# Farnesyl pyrophosphate synthase (FDPS) in Equus caballus

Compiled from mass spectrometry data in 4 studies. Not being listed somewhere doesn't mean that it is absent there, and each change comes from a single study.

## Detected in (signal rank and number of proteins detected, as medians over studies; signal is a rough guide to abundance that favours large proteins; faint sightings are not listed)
- yolk sac fluid | rank 360 of 660 (1 study)
- myofibroblasts | rank 1200 of 3200 (1 study)
- endometrium | rank 1100 of 2000 (1 study)
- deep digital flexor tendon | rank 2000 of 3900 (1 study)
- superficial digital flexor tendon | rank 2200 of 4600 (1 study)
- common digital extensor tendon | rank 2100 of 3800 (1 study)